Title: Polar metabolites in microwave-fixed mouse dorsal vagal complex (vehicle-treated controls)

The dorsal vagal complex is a brainstem region, comprising the nucleus of the solitary tract, area postrema and dorsal motor nucleus of the vagus, that senses and relays signals about feeding and blood glucose. Mice were killed by focused microwave irradiation to halt metabolism instantly, and the region was dissected, extracted in aqueous methanol and analysed by gas chromatography–mass spectrometry. These animals were the vehicle-injected controls of a streptozotocin diabetes study.

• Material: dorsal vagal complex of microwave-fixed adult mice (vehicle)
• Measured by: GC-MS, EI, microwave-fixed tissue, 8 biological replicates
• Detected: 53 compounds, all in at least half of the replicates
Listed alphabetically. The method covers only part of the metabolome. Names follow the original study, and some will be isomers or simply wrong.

compound	seen_in
2-Oxoglutaric acid	8/8
3-Phosphoglyceric acid	8/8
Adenine	8/8
Alanine	8/8
AMP	8/8
Aspartic acid	8/8
beta-Alanine	8/8
Cholesterol	8/8
Citric acid	8/8
Creatinine	8/8
Dehydroascorbic acid	8/8
Dihydroxyacetone phosphate	8/8
Fructose	8/8
Fructose 6-phosphate	8/8
Fumaric acid	8/8
GABA	8/8
Galactosamine	7/8
Galactose	7/8
Glucosamine	7/8
Glucose	8/8
Glucose 6-phosphate	8/8
Glutamic acid	8/8
Glutamine	8/8
Glycerol 1-phosphate	8/8
Glycine	8/8
Glycogen	7/8
Isoleucine	8/8
Lactic acid	8/8
Leucine	8/8
Lysine	8/8
Malic acid	8/8
Mannose	7/8
myo-Inositol	8/8
N-Acetylaspartic acid	8/8
Nicotinamide	8/8
Palmitic acid	8/8
Pantothenic acid	7/8
Phenylalanine	8/8
Phosphoenolpyruvic acid	6/8
Phosphoric acid	8/8
Proline	8/8
Pyrophosphate	8/8
Pyruvic acid	8/8
Ribose 5-phosphate	8/8
Serine	8/8
Sorbitol	8/8
Spermidine	8/8
Stearic acid	8/8
Succinic acid	8/8
Taurine	8/8
Threonine	8/8
Tyrosine	8/8
Valine	8/8

The measured set includes sugars and sugar phosphates, glycogen, organic acids of the TCA cycle, amino acids including glycine, and the osmolyte myo-inositol. Cholesterol and fatty acids were measured in a polar extract and are only a partial readout of tissue lipids.